elavl1a, ELAV-like protein, Danio rerio

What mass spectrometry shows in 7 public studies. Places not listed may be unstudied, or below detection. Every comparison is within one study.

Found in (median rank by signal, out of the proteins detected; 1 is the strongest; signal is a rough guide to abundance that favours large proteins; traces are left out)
  eye [rank 320 of 2700 (1 study)]
  PAC2 cells [rank 510 of 6400 (1 study)]
  embryo [rank 280 of 1000 (2 studies, 240 to 330)]
  telencephalon [rank 320 of 700 (1 study)]
  sperm [rank 2200 of 4700 (1 study)]

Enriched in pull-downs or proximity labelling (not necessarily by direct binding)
  AHA-labeled (4 mM, 48 h) vs unlabeled control [BONCAT (DBCO-agarose click) pull-downs from whole zebrafish larvae]: 4.5× (n=3)